## Chlorocebus sabaeus YTHDF3 – YTH N6-methyladenosine RNA binding protein 3

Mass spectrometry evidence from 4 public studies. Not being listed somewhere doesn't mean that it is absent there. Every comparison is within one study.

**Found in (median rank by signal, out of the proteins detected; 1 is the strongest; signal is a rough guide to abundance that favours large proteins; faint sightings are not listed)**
- COS-7 cells; rank 1700 of 7900 (1 study)
- Vero E6 cells; rank 1800 of 5100 (2 studies, 1600 to 2000)
- Vero E6 cells (Chlorocebus sabaeus with Severe acute respiratory syndrome coronavirus 2); rank 1900 of 4400 (3 studies, 1600 to 2300)